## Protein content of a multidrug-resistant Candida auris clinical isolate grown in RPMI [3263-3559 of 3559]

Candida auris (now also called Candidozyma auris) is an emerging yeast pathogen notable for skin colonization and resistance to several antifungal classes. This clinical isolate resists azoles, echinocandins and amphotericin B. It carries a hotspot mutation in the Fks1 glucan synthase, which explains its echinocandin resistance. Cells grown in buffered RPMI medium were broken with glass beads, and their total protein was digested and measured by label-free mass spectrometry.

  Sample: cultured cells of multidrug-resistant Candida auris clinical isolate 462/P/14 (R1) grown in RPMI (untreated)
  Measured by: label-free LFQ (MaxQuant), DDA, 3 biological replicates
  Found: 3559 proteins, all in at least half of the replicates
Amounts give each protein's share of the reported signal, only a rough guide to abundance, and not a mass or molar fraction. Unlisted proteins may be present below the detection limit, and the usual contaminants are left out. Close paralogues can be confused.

3263. B9J08_000748 – Uncharacterized protein  9.9 ppm
3264. B9J08_002651 – Isoleucyl-tRNA synthetase  9.9 ppm
3265. B9J08_004436 – Major facilitator superfamily (MFS) profile domain-containing protein  9.9 ppm
3266. B9J08_003275 – Pheromone-processing carboxypeptidase KEX1  9.9 ppm
3267. B9J08_004326 – DUF676 domain-containing protein  9.9 ppm
3268. B9J08_000399 – RRM domain-containing protein  9.9 ppm
3269. B9J08_002281 – Uncharacterized protein  9.9 ppm
3270. B9J08_002943 – SpoU_sub_bind domain-containing protein  9.9 ppm
3271. B9J08_000738 – CobW/HypB/UreG nucleotide-binding domain-containing protein  9.8 ppm
3272. B9J08_000080 – Amino acid transporter transmembrane domain-containing protein  9.8 ppm
3273. B9J08_002226 – Uncharacterized protein  9.8 ppm
3274. B9J08_001275 – Arrestin_C domain-containing protein  9.8 ppm
3275. B9J08_004688 – Uncharacterized protein  9.7 ppm
3276. B9J08_003207 – PEP-CTERM system TPR-repeat lipoprotein  9.7 ppm
3277. B9J08_002720 – DASH complex subunit SPC34  9.7 ppm
3278. B9J08_004593 – Sodium/hydrogen exchanger  9.7 ppm
3279. B9J08_001021 – TPR_REGION domain-containing protein  9.7 ppm
3280. B9J08_000360 – Uncharacterized protein  9.7 ppm
3281. B9J08_000371 – GTP-binding protein  9.6 ppm
3282. B9J08_001833 – WD_REPEATS_REGION domain-containing protein  9.6 ppm
3283. B9J08_004684 – PHD-type domain-containing protein  9.6 ppm, detected in 2 of 3
3284. B9J08_003143 – RING-type domain-containing protein  9.6 ppm
3285. B9J08_003766 – Phosphoglycerate mutase family protein  9.6 ppm, detected in 2 of 3
3286. B9J08_001282 – Uncharacterized protein  9.6 ppm, detected in 2 of 3
3287. B9J08_005272 – CRAL-TRIO domain-containing protein  9.5 ppm
3288. B9J08_002368 – Prephenate dehydratase  9.5 ppm
3289. B9J08_005193 – Uncharacterized protein  9.5 ppm, detected in 2 of 3
3290. B9J08_003469 – Uncharacterized protein  9.5 ppm, detected in 2 of 3
3291. B9J08_001819 – CULLIN_2 domain-containing protein  9.5 ppm
3292. B9J08_005042 – Condensin complex subunit 2  9.5 ppm, detected in 2 of 3
3293. B9J08_002999 – NUDE domain-containing protein  9.5 ppm
3294. B9J08_001041 – Uncharacterized protein  9.4 ppm
3295. B9J08_001790 – Autophagy-related protein 6  9.4 ppm
3296. B9J08_000303 – UBX domain-containing protein  9.4 ppm
3297. B9J08_002883 – Spliceosomal protein DIB1  9.4 ppm
3298. B9J08_003844 – Methyltransf_11 domain-containing protein  9.4 ppm
3299. B9J08_001141 – Condensin complex subunit 1  9.3 ppm
3300. MED16 – Mediator of RNA polymerase II transcription subunit 16  9.3 ppm
3301. B9J08_000078 – Uncharacterized protein  9.3 ppm, detected in 2 of 3
3302. B9J08_003639 – CNH domain-containing protein  9.3 ppm
3303. B9J08_003507 – J domain-containing protein  9.2 ppm
3304. B9J08_001548 – Uncharacterized protein  9.2 ppm
3305. B9J08_001237 – AP complex subunit sigma  9.2 ppm
3306. B9J08_001023 – Uncharacterized protein  9.2 ppm
3307. B9J08_004242 – HECT domain-containing protein  9.2 ppm
3308. B9J08_003875 – Uncharacterized protein  9.2 ppm
3309. B9J08_004198 – CUE domain-containing protein  9.2 ppm, detected in 2 of 3
3310. B9J08_004074 – EF-hand domain-containing protein  9.1 ppm
3311. B9J08_002431 – Vacuolar protein sorting-associated protein 28  9.1 ppm
3312. B9J08_001414 – E3 ubiquitin-protein ligase  9.1 ppm
3313. B9J08_003051 – Uncharacterized protein  9.1 ppm
3314. B9J08_001888 – Spindle pole body component  8.9 ppm
3315. B9J08_004341 – DAO domain-containing protein  8.9 ppm
3316. B9J08_001555 – VPS9 domain-containing protein  8.9 ppm, detected in 2 of 3
3317. B9J08_000060 – Guanine nucleotide exchange factor LTE1  8.9 ppm
3318. B9J08_000770 – SURP motif domain-containing protein  8.9 ppm
3319. B9J08_004028 – Non-specific serine/threonine protein kinase  8.8 ppm
3320. B9J08_004178 – PH domain-containing protein  8.8 ppm
3321. B9J08_003258 – Autophagy-related protein 17  8.8 ppm
3322. B9J08_004801 – Ribonuclease P protein subunit  8.8 ppm
3323. B9J08_003000 – Uncharacterized protein  8.8 ppm
3324. B9J08_000160 – U1 small nuclear ribonucleoprotein component SNU71  8.8 ppm
3325. B9J08_002843 – Uncharacterized protein  8.7 ppm
3326. B9J08_000767 – Uncharacterized protein  8.7 ppm
3327. B9J08_002504 – PRP1_N domain-containing protein  8.6 ppm
3328. B9J08_001431 – RING-type domain-containing protein  8.6 ppm
3329. B9J08_001062 – ATP-dependent RNA helicase  8.6 ppm
3330. B9J08_003543 – Metal homeostatis protein BSD2  8.6 ppm, detected in 2 of 3
3331. B9J08_001032 – Arrestin-like N-terminal domain-containing protein  8.5 ppm, detected in 2 of 3
3332. B9J08_005097 – Iron-sulfur cluster assembly protein  8.5 ppm, detected in 2 of 3
3333. B9J08_001241 – Aa_trans domain-containing protein  8.4 ppm
3334. B9J08_001747 – CP-type G domain-containing protein  8.4 ppm
3335. B9J08_005470 – Uncharacterized protein  8.4 ppm
3336. B9J08_001120 – Heat shock transcription factor  8.3 ppm
3337. B9J08_003727 – RNA helicase  8.3 ppm
3338. B9J08_000228 – DH domain-containing protein  8.2 ppm
3339. B9J08_004400 – Methionine--tRNA ligase  8.2 ppm
3340. B9J08_004329 – Calpain catalytic domain-containing protein  8.2 ppm
3341. B9J08_004166 – AAA_23 domain-containing protein  8.2 ppm
3342. B9J08_004220 – Anaphase-promoting complex subunit 4 WD40 domain-containing protein  8.2 ppm, detected in 2 of 3
3343. B9J08_003526 – BBC1/AIM3 cysteine proteinase-fold domain-containing protein  8.2 ppm
3344. B9J08_003674 – Mitochondrial inner membrane protease subunit  8.2 ppm
3345. B9J08_004119 – PIH1 domain-containing protein  8.1 ppm, detected in 2 of 3
3346. B9J08_004025 – Transcription initiation factor IIE subunit beta  8.1 ppm, detected in 2 of 3
3347. B9J08_003316 – Uncharacterized protein  8.1 ppm, detected in 2 of 3
3348. B9J08_004748 – Uncharacterized protein  8.1 ppm
3349. B9J08_001667 – DNA polymerase II subunit 2  8 ppm
3350. B9J08_004626 – Uncharacterized protein  8 ppm
3351. B9J08_001612 – VASt domain-containing protein  8 ppm
3352. B9J08_001793 – Alpha-1,3-glucosyltransferase  7.9 ppm
3353. B9J08_001796 – RNA helicase  7.9 ppm
3354. B9J08_004942 – PCI domain-containing protein  7.8 ppm, detected in 2 of 3
3355. B9J08_003187 – Acyl-CoA thioesterase II  7.8 ppm
3356. B9J08_004523 – Polynucleotide adenylyltransferase  7.8 ppm
3357. B9J08_001008 – Uncharacterized protein  7.8 ppm, detected in 2 of 3
3358. B9J08_000576 – Lysophospholipase NTE1  7.8 ppm
3359. B9J08_002808 – Uncharacterized protein  7.8 ppm, detected in 2 of 3
3360. B9J08_002555 – EF-hand domain-containing protein  7.7 ppm
3361. B9J08_000018 – Phospholipid-transporting ATPase  7.7 ppm, detected in 2 of 3
3362. B9J08_001415 – E3 ubiquitin-protein ligase  7.7 ppm
3363. B9J08_001247 – Uncharacterized protein  7.7 ppm
3364. B9J08_005298 – BZIP domain-containing protein  7.7 ppm
3365. B9J08_002636 – RRM domain-containing protein  7.6 ppm
3366. B9J08_000801 – DASH complex subunit DAD3  7.6 ppm
3367. B9J08_001425 – Uncharacterized protein  7.6 ppm, detected in 2 of 3
3368. B9J08_004862 – Chromatin modification-related protein  7.6 ppm, detected in 2 of 3
3369. B9J08_000162 – Uncharacterized protein  7.6 ppm
3370. B9J08_004271 – BZIP domain-containing protein  7.5 ppm
3371. B9J08_003049 – Amino acid permease  7.5 ppm, detected in 2 of 3
3372. B9J08_001332 – BHLH domain-containing protein  7.5 ppm
3373. B9J08_000240 – Rad60-SLD domain-containing protein  7.5 ppm
3374. B9J08_004252 – Phosphatase PP2A regulatory subunit A/Splicing factor 3B subunit 1-like HEAT repeat domain-containing protein  7.5 ppm
3375. B9J08_000916 – B-block_TFIIIC domain-containing protein  7.4 ppm
3376. B9J08_005322 – Major facilitator superfamily (MFS) profile domain-containing protein  7.4 ppm, detected in 2 of 3
3377. B9J08_004930 – Indolepyruvate decarboxylase  7.3 ppm
3378. B9J08_004783 – SBE2/SBE22 middle domain-containing protein  7.3 ppm, detected in 2 of 3
3379. B9J08_004644 – Protein-serine/threonine kinase  7.3 ppm
3380. B9J08_000317 – Kinesin motor domain-containing protein  7.2 ppm
3381. B9J08_000601 – Protein DSF2  7.2 ppm
3382. B9J08_001758 – Zds_C domain-containing protein  7.2 ppm, detected in 2 of 3
3383. B9J08_001273 – Vps53_N domain-containing protein  7.2 ppm
3384. B9J08_002954 – Uncharacterized protein  7.1 ppm
3385. B9J08_003848 – PX domain-containing protein  7.1 ppm
3386. B9J08_002048 – CDK-activating kinase assembly factor MAT1  7.1 ppm
3387. B9J08_003907 – Uncharacterized protein  7.1 ppm, detected in 2 of 3
3388. NCS6 – Cytoplasmic tRNA 2-thiolation protein 1  7 ppm, detected in 2 of 3
3389. B9J08_000950 – SMK-1 domain-containing protein  7 ppm, detected in 2 of 3
3390. B9J08_001699 – Uncharacterized protein  7 ppm, detected in 2 of 3
3391. B9J08_002983 – G domain-containing protein  7 ppm, detected in 2 of 3
3392. B9J08_004086 – Kinetochore protein NDC80  6.9 ppm
3393. B9J08_001710 – Anaphase-promoting complex subunit 4  6.9 ppm
3394. B9J08_003829 – Serine/threonine-protein kinase RAD53  6.8 ppm, detected in 2 of 3
3395. B9J08_004867 – tRNA_lig_kinase domain-containing protein  6.8 ppm, detected in 2 of 3
3396. B9J08_001619 – Protein kinase domain-containing protein  6.8 ppm
3397. B9J08_003455 – FAD-binding FR-type domain-containing protein  6.8 ppm
3398. B9J08_000315 – EamA domain-containing protein  6.8 ppm, detected in 2 of 3
3399. B9J08_003862 – General transcription and DNA repair factor IIH  6.7 ppm, detected in 2 of 3
3400. B9J08_003686 – Vacuolar ATPase assembly protein VMA22  6.7 ppm
3401. B9J08_002679 – Enhancer of polycomb-like protein  6.6 ppm, detected in 2 of 3
3402. B9J08_000637 – Uncharacterized protein  6.6 ppm, detected in 2 of 3
3403. B9J08_005112 – Ribonucleoside-diphosphate reductase  6.6 ppm
3404. B9J08_003340 – Ubiquitin carboxyl-terminal hydrolase  6.6 ppm
3405. B9J08_000433 – Adenosylmethionine decarboxylase  6.5 ppm
3406. B9J08_001782 – Splicing factor YJU2  6.5 ppm
3407. B9J08_002022 – Chromatin assembly factor 1 subunit A  6.5 ppm
3408. B9J08_001038 – Factor arrest protein 11  6.4 ppm
3409. B9J08_004353 – Zn(2)-C6 fungal-type domain-containing protein  6.4 ppm
3410. B9J08_004919 – Uncharacterized protein  6.4 ppm
3411. B9J08_003479 – Zn(2)-C6 fungal-type domain-containing protein  6.4 ppm
3412. B9J08_001006 – Magnesium transporter  6.4 ppm, detected in 2 of 3
3413. B9J08_003709 – Uncharacterized protein  6.4 ppm, detected in 2 of 3
3414. B9J08_003718 – Uncharacterized protein  6.4 ppm
3415. B9J08_000741 – SP-RING-type domain-containing protein  6.3 ppm
3416. B9J08_000062 – FHA domain-containing protein  6.3 ppm
3417. B9J08_004395 – Uncharacterized protein  6.3 ppm, detected in 2 of 3
3418. B9J08_001736 – Ribosome assembly protein 3  6.2 ppm, detected in 2 of 3
3419. B9J08_001692 – AAA_16 domain-containing protein  6.2 ppm, detected in 2 of 3
3420. B9J08_003213 – AA_permease domain-containing protein  6.2 ppm, detected in 2 of 3
3421. B9J08_003400 – Small ribosomal subunit protein mS33  6.2 ppm
3422. B9J08_000316 – Ribosome biogenesis protein NSA1  6.1 ppm
3423. B9J08_003322 – PHD domain-containing protein  6.1 ppm, detected in 2 of 3
3424. B9J08_003239 – Anaphase-promoting complex subunit 1  6.1 ppm
3425. B9J08_003060 – C2H2-type domain-containing protein  6.1 ppm, detected in 2 of 3
3426. B9J08_001679 – BHLH domain-containing protein  6.1 ppm, detected in 2 of 3
3427. B9J08_002358 – PIPK domain-containing protein  6 ppm
3428. B9J08_005105 – Dipeptidyl aminopeptidase  6 ppm
3429. B9J08_000483 – Heat shock protein SSA1  6 ppm
3430. B9J08_001290 – Uncharacterized protein  6 ppm, detected in 2 of 3
3431. B9J08_001397 – GPI mannosyltransferase 1  5.9 ppm
3432. B9J08_002362 – DUF676 domain-containing protein  5.9 ppm
3433. B9J08_001181 – Uncharacterized protein  5.9 ppm
3434. B9J08_003600 – RRM domain-containing protein  5.9 ppm
3435. B9J08_003765 – Phosphatidylinositol 3-kinase VPS34  5.9 ppm
3436. B9J08_004913 – Multi drug resistance-associated protein  5.8 ppm
3437. NCS2 – Cytoplasmic tRNA 2-thiolation protein 2  5.8 ppm, detected in 2 of 3
3438. B9J08_004421 – Zn(2)-C6 fungal-type domain-containing protein  5.8 ppm
3439. B9J08_000479 – ABC transporter domain-containing protein  5.8 ppm
3440. B9J08_000973 – Fcf2 pre-rRNA processing C-terminal domain-containing protein  5.8 ppm
3441. B9J08_001611 – Non-specific serine/threonine protein kinase  5.8 ppm, detected in 2 of 3
3442. B9J08_001095 – Tryptophanyl-tRNA synthetase  5.8 ppm, detected in 2 of 3
3443. B9J08_003934 – Alanyl-transfer RNA synthetases family profile domain-containing protein  5.7 ppm, detected in 2 of 3
3444. B9J08_000806 – Uncharacterized protein  5.7 ppm
3445. B9J08_000094 – DNA mismatch repair protein MutL  5.7 ppm
3446. B9J08_000599 – SAC3/GANP/THP3 conserved domain-containing protein  5.7 ppm
3447. B9J08_003212 – Rap-GAP domain-containing protein  5.6 ppm
3448. B9J08_002310 – 2-phosphotransferase  5.6 ppm
3449. B9J08_002217 – Zn(2)-C6 fungal-type domain-containing protein  5.6 ppm
3450. B9J08_004458 – Zn(2)-C6 fungal-type domain-containing protein  5.6 ppm, detected in 2 of 3
3451. B9J08_000289 – zinc_ribbon_16 domain-containing protein  5.5 ppm, detected in 2 of 3
3452. B9J08_002144 – UDENN domain-containing protein  5.5 ppm, detected in 2 of 3
3453. B9J08_000541 – Uncharacterized protein  5.5 ppm
3454. B9J08_003320 – SET domain-containing protein  5.5 ppm
3455. MMM1 – Maintenance of mitochondrial morphology protein 1  5.4 ppm
3456. B9J08_001131 – Protein kinase domain-containing protein  5.4 ppm
3457. B9J08_000390 – Mitochondrial carrier protein LEU5  5.4 ppm, detected in 2 of 3
3458. B9J08_000688 – JmjC domain-containing histone demethylation protein 1  5.3 ppm
3459. B9J08_004415 – Uncharacterized protein  5.3 ppm
3460. B9J08_004598 – Uncharacterized protein  5.3 ppm, detected in 2 of 3
3461. B9J08_001509 – Uncharacterized protein  5.3 ppm
3462. B9J08_003057 – SCD domain-containing protein  5.3 ppm, detected in 2 of 3
3463. B9J08_000491 – L-lactate dehydrogenase (cytochrome)  5.3 ppm, detected in 2 of 3
3464. B9J08_002064 – Uncharacterized protein  5.2 ppm, detected in 2 of 3
3465. B9J08_000830 – Uncharacterized protein  5.2 ppm, detected in 2 of 3
3466. B9J08_004168 – Uncharacterized protein  5.2 ppm
3467. B9J08_005376 – Postreplication repair E3 ubiquitin-protein ligase RAD18  5.2 ppm
3468. B9J08_004920 – ANK_REP_REGION domain-containing protein  5.2 ppm, detected in 2 of 3
3469. B9J08_002824 – CDT1_C domain-containing protein  5.2 ppm, detected in 2 of 3
3470. B9J08_003652 – C2H2-type domain-containing protein  5.1 ppm
3471. B9J08_000342 – Mitochondrial carrier protein  5.1 ppm
3472. B9J08_004389 – F-box domain-containing protein  5.1 ppm
3473. B9J08_002376 – Protein DML1  5.1 ppm
3474. B9J08_004606 – DUF676 domain-containing protein  5.1 ppm
3475. B9J08_001681 – ORC_WH_C domain-containing protein  5 ppm
3476. B9J08_005347 – PEP-CTERM system TPR-repeat lipoprotein  5 ppm, detected in 2 of 3
3477. B9J08_002121 – Pre-mRNA-splicing factor ISY1  5 ppm
3478. B9J08_000972 – Uncharacterized protein  5 ppm
3479. B9J08_000760 – Oxidoreductase-like domain-containing protein  4.9 ppm, detected in 2 of 3
3480. B9J08_000615 – FAS1 domain-containing protein  4.9 ppm
3481. B9J08_002047 – ADP-ribosylation factor GTPase-activating protein  4.8 ppm
3482. B9J08_004640 – Protein mitochondrial  4.8 ppm
3483. B9J08_005496 – DNA-(apurinic or apyrimidinic site) lyase  4.7 ppm, detected in 2 of 3
3484. B9J08_004548 – Cytosolic Fe-S cluster assembly factor NAR1  4.7 ppm, detected in 2 of 3
3485. B9J08_002091 – Protein FYV10  4.6 ppm, detected in 2 of 3
3486. B9J08_000329 – Uncharacterized protein  4.6 ppm, detected in 2 of 3
3487. B9J08_003941 – 2,5-diamino-6-(5-phospho-D-ribosylamino)pyrimidin-4(3H)-one reductase  4.5 ppm, detected in 2 of 3
3488. B9J08_002894 – Actin-like protein ARP6  4.5 ppm, detected in 2 of 3
3489. B9J08_002229 – LicD/FKTN/FKRP nucleotidyltransferase domain-containing protein  4.4 ppm
3490. B9J08_004453 – Uncharacterized protein  4.4 ppm
3491. B9J08_001764 – F-box domain-containing protein  4.4 ppm
3492. B9J08_004808 – SPT2 chromatin protein  4.4 ppm
3493. B9J08_003627 – SHSP domain-containing protein  4.3 ppm, detected in 2 of 3
3494. B9J08_001704 – AAA domain-containing protein  4.3 ppm
3495. B9J08_004333 – Uncharacterized protein  4.3 ppm, detected in 2 of 3
3496. B9J08_003680 – Lariat debranching enzyme C-terminal domain-containing protein  4.2 ppm, detected in 2 of 3
3497. B9J08_003637 – Gag1-like clamp domain-containing protein  4.2 ppm
3498. B9J08_005192 – PAPA-1 domain-containing protein  4.2 ppm
3499. B9J08_001289 – C2H2-type domain-containing protein  4.1 ppm, detected in 2 of 3
3500. B9J08_005115 – Obg family GTPase CgtA  4.1 ppm, detected in 2 of 3
3501. B9J08_000065 – Pre-mRNA-splicing factor SPF27  4.1 ppm, detected in 2 of 3
3502. B9J08_002095 – tRNA wybutosine-synthesizing protein 2  4 ppm, detected in 2 of 3
3503. B9J08_000016 – EXS domain-containing protein  4 ppm, detected in 2 of 3
3504. B9J08_000509 – Metallophos domain-containing protein  4 ppm, detected in 2 of 3
3505. B9J08_003430 – Mitochondrial Rho GTPase  3.9 ppm, detected in 2 of 3
3506. B9J08_004926 – Inheritance of peroxisomes protein 1  3.9 ppm, detected in 2 of 3
3507. B9J08_001399 – Mitochondrial carrier protein  3.9 ppm, detected in 2 of 3
3508. B9J08_004018 – Metallo-beta-lactamase domain-containing protein  3.9 ppm, detected in 2 of 3
3509. B9J08_000451 – Zn(2)-C6 fungal-type domain-containing protein  3.8 ppm, detected in 2 of 3
3510. B9J08_004726 – SMC_N domain-containing protein  3.8 ppm, detected in 2 of 3
3511. B9J08_001304 – tRNA-dihydrouridine synthase  3.8 ppm, detected in 2 of 3
3512. B9J08_003525 – 2-(3-amino-3-carboxypropyl)histidine synthase subunit 2  3.8 ppm
3513. B9J08_000161 – Suppressor of forked domain-containing protein  3.7 ppm
3514. B9J08_004898 – Major facilitator superfamily (MFS) profile domain-containing protein  3.7 ppm
3515. B9J08_001218 – Uncharacterized protein  3.7 ppm, detected in 2 of 3
3516. B9J08_003691 – Mediator of RNA polymerase II transcription subunit 21  3.7 ppm
3517. B9J08_002853 – Zn(2)-C6 fungal-type domain-containing protein  3.7 ppm, detected in 2 of 3
3518. B9J08_004057 – tRNA_int_end_N2 domain-containing protein  3.6 ppm
3519. B9J08_003885 – inositol phosphorylceramide mannosyltransferase  3.6 ppm
3520. B9J08_003923 – Exonuclease domain-containing protein  3.5 ppm, detected in 2 of 3
3521. B9J08_002257 – Epimerase domain-containing protein  3.5 ppm, detected in 2 of 3
3522. B9J08_002366 – Peroxidase  3.5 ppm
3523. B9J08_002170 – Zn(2)-C6 fungal-type domain-containing protein  3.5 ppm, detected in 2 of 3
3524. B9J08_001541 – Aa_trans domain-containing protein  3.4 ppm, detected in 2 of 3
3525. B9J08_001718 – Uncharacterized protein  3.4 ppm
3526. B9J08_002382 – Vacuolar import and degradation protein  3.3 ppm, detected in 2 of 3
3527. B9J08_001165 – Uncharacterized protein  3.3 ppm
3528. B9J08_004968 – VPS9 domain-containing protein  3.3 ppm
3529. B9J08_005288 – PCI domain-containing protein  3.2 ppm
3530. B9J08_001101 – STB6-like N-terminal domain-containing protein  3.2 ppm, detected in 2 of 3
3531. B9J08_001405 – DUF676 domain-containing protein  3.2 ppm, detected in 2 of 3
3532. B9J08_004449 – Uncharacterized protein  3.1 ppm
3533. B9J08_000406 – Uncharacterized protein  3.1 ppm, detected in 2 of 3
3534. B9J08_003897 – Intu_longin_1 domain-containing protein  3.1 ppm, detected in 2 of 3
3535. B9J08_004268 – Uncharacterized protein  3 ppm, detected in 2 of 3
3536. B9J08_000083 – Uncharacterized protein  3 ppm, detected in 2 of 3
3537. B9J08_004425 – DNA mismatch repair protein S5 domain-containing protein  2.9 ppm
3538. B9J08_002080 – Potassium transport protein  2.9 ppm
3539. B9J08_000396 – Spc7 domain-containing protein  2.8 ppm, detected in 2 of 3
3540. B9J08_000068 – Uncharacterized protein  2.8 ppm, detected in 2 of 3
3541. B9J08_000294 – Chromatin modification-related protein EAF6  2.7 ppm
3542. B9J08_004638 – C2H2-type domain-containing protein  2.7 ppm
3543. B9J08_001350 – WD_REPEATS_REGION domain-containing protein  2.7 ppm, detected in 2 of 3
3544. B9J08_003090 – Kinase  2.6 ppm, detected in 2 of 3
3545. B9J08_004934 – Uncharacterized protein  2.6 ppm, detected in 2 of 3
3546. B9J08_003754 – Uncharacterized protein  2.4 ppm
3547. B9J08_000100 – Uncharacterized protein  2.3 ppm, detected in 2 of 3
3548. B9J08_004875 – Uncharacterized protein  2.2 ppm
3549. B9J08_003202 – Major facilitator superfamily (MFS) profile domain-containing protein  2.1 ppm
3550. B9J08_004332 – ATG16 domain-containing protein  1.9 ppm, detected in 2 of 3
3551. B9J08_001538 – NAD(P)-bd_dom domain-containing protein  1.9 ppm
3552. B9J08_005162 – Probable transporter MCH1  1.9 ppm, detected in 2 of 3
3553. B9J08_003995 – Nitrogen permease regulator 2  1.8 ppm, detected in 2 of 3
3554. B9J08_000548 – Magnesium transporter  1.7 ppm
3555. B9J08_003006 – NFACT-R_1 domain-containing protein  1.7 ppm, detected in 2 of 3
3556. B9J08_000149 – FYVE-type domain-containing protein  1.5 ppm
3557. B9J08_000287 – Small GTP-binding protein  1.1 ppm, detected in 2 of 3
3558. B9J08_001552 – Arrestin_N domain-containing protein  0.83 ppm
3559. B9J08_004551 – Type VII secretion-associated serine protease mycosin  0.52 ppm, detected in 2 of 3